Saccharomyces cerevisiae HOS4 (Protein HOS4)

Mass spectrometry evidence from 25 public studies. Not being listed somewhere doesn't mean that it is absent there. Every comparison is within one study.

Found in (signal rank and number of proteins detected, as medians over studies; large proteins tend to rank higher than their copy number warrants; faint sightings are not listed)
- cultured cells  #2200 of 3800 (14 studies, middle half 1700 to 2400)

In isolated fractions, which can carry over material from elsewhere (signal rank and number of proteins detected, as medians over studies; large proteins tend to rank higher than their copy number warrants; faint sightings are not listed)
- cultured cells, chromatin  #500 of 4600 (1 study)

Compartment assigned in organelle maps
- nucleus  yeast cells

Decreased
- Zeocin vs untreated, in wild-type cells — chromatin fraction of alpha-factor G1-arrested Saccharomyces cerevisiae cells — 1.6× (n=3)
- 2 h recovery vs YPE growth, wild type — Saccharomyces cerevisiae cells — 1.5× (n=3)

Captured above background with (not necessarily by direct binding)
- DestniID-Odc1 proximity labeling vs empty-vector control — streptavidin pull-downs of desthiobiotin-labeled proteins from Saccharomyces cerevisiae cells — quantified only in DestniID-Odc1 (n=3)
- intermembrane space APEX vs no APEX, wild type — streptavidin pull-downs of biotinylated proteins from isolated mitochondria of Saccharomyces cerevisiae — quantified only in WT IMS-APEX (n=4)

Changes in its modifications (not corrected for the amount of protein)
- S133 phosphorylation (P40480): rapamycin for 1 h vs untreated, in npr1 deletion cells — Saccharomyces cerevisiae cells grown in synthetic dextrose complete medium — 1.7× higher (n=3)
- S133 phosphorylation (P40480): nitrogen starvation vs exponential growth, wild type — Saccharomyces cerevisiae wild-type cells grown in synthetic dextrose complete medium — 3.8× lower (n=6)
- S134 phosphorylation (P40480): rim15 deletion vs wild type, both treated with rapamycin for 1 h — Saccharomyces cerevisiae cells grown in synthetic dextrose complete medium — 2.3× lower (n=3)
- S16 phosphorylation (P40480): rapamycin for 1 h vs untreated, in npr1 deletion cells — Saccharomyces cerevisiae cells grown in synthetic dextrose complete medium — 1.6× lower (n=3)
- S275 phosphorylation (P40480): nocodazole mitotic arrest (90 min) vs early S-phase (30 min) after release from G1 — W303 Saccharomyces cerevisiae cells synchronized in G1 with alpha factor and released — 1.4× lower (n=3)
- S38 phosphorylation (P40480): 8 days of starvation vs exponential growth, both untreated — Saccharomyces cerevisiae cells grown in SD medium — 3.4× higher (n=3)
- S690 phosphorylation (P40480): rim15 deletion vs wild type, both treated with rapamycin for 1 h — Saccharomyces cerevisiae cells grown in synthetic dextrose complete medium — 2× higher (n=3)
- S690 phosphorylation (P40480): rapamycin for 1 h vs untreated, in npr1 deletion cells — Saccharomyces cerevisiae cells grown in synthetic dextrose complete medium — 1.9× lower (n=3)
- S690 phosphorylation (P40480): 8 days of starvation vs exponential growth, both untreated — Saccharomyces cerevisiae cells grown in SD medium — 2.4× lower (n=3)
- S698 phosphorylation (P40480): rapamycin for 1 h vs untreated, in npr1 deletion cells — Saccharomyces cerevisiae cells grown in synthetic dextrose complete medium — 2.6× higher (n=3)
- S698 phosphorylation (P40480): 8 days of starvation vs exponential growth, both untreated — Saccharomyces cerevisiae cells grown in SD medium — 3.7× higher (n=3)
- S698 phosphorylation (P40480): nitrogen starvation vs exponential growth, wild type — Saccharomyces cerevisiae wild-type cells grown in synthetic dextrose complete medium — 1.8× higher (n=6)
- S698 phosphorylation (P40480): starvation vs exponential growth — Saccharomyces cerevisiae BY4741 cells — 4.6× higher (n=2)
- S768 phosphorylation (P40480): nitrogen starvation vs exponential growth, wild type — Saccharomyces cerevisiae wild-type cells grown in synthetic dextrose complete medium — 3.7× higher (n=6)
- S778 phosphorylation (P40480): starvation vs exponential growth — Saccharomyces cerevisiae BY4741 cells — 5.2× lower (n=2)
- S784 phosphorylation (P40480): rapamycin for 1 h vs untreated, in npr1 deletion cells — Saccharomyces cerevisiae cells grown in synthetic dextrose complete medium — 3.1× higher (n=3)
- S784 phosphorylation (P40480): nitrogen starvation vs exponential growth, wild type — Saccharomyces cerevisiae wild-type cells grown in synthetic dextrose complete medium — 3.1× higher (n=6)
- T37 phosphorylation (P40480): 8 days of starvation vs exponential growth, both untreated — Saccharomyces cerevisiae cells grown in SD medium — quantified only in day 8 untreated (n=3)
- T37 phosphorylation (P40480): starvation vs exponential growth — Saccharomyces cerevisiae BY4741 cells — quantified only in Exponential (n=2)
- T688 phosphorylation (P40480): rapamycin for 1 h vs untreated, in npr1 deletion cells — Saccharomyces cerevisiae cells grown in synthetic dextrose complete medium — 2.6× higher (n=3)
- T688 phosphorylation (P40480): heat shock vs exponential growth, both untreated — Saccharomyces cerevisiae cells grown in SD medium — quantified only in exponential untreated (n=3)
- T688 phosphorylation (P40480): nitrogen starvation vs exponential growth, wild type — Saccharomyces cerevisiae wild-type cells grown in synthetic dextrose complete medium — 2.6× higher (n=6)
- T700 phosphorylation (P40480): rapamycin for 1 h vs untreated, in npr1 deletion cells — Saccharomyces cerevisiae cells grown in synthetic dextrose complete medium — 1.7× higher (n=3)
- T700 phosphorylation (P40480): nitrogen starvation vs exponential growth, wild type — Saccharomyces cerevisiae wild-type cells grown in synthetic dextrose complete medium — 2.1× higher (n=6)
- T700 phosphorylation (P40480): starvation vs exponential growth — Saccharomyces cerevisiae BY4741 cells — 4.5× higher (n=2)
- T710 phosphorylation (P40480): nitrogen starvation vs exponential growth, wild type — Saccharomyces cerevisiae wild-type cells grown in synthetic dextrose complete medium — 1.6× lower (n=6)